rpsZ, Small ribosomal subunit protein uS14, Helicobacter pylori

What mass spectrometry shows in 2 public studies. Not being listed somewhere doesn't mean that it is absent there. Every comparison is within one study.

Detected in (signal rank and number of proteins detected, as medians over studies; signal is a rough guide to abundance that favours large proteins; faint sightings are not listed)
* cultured cells: rank 430 of 1100 (2 studies, 230 to 620)

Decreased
* trypsin shaving vs no trypsin, 10 min, unfixed cells, in shaving supernatant of live Helicobacter pylori strain J99 cells: 3.8× (n=4)
* trypsin shaving vs no trypsin, 10 min, PFA-fixed cells, in shaving supernatant of live Helicobacter pylori strain J99 cells: 6.8× (n=4)